Title: Arap2 – Arf-GAP with Rho-GAP domain, ANK repeat and PH domain-containing protein 2 in Rattus norvegicus

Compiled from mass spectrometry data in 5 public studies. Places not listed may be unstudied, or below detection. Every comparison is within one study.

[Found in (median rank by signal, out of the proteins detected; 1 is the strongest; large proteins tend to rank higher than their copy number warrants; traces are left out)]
  frontal cortex [#2900 of 6700 (1 study)]
  cerebellum molecular layer [#3400 of 5100 (1 study)]
  hippocampus [#4800 of 8500 (2 studies, 4500 to 5100)]
  INS-1E cells [#6600 of 10000 (1 study)]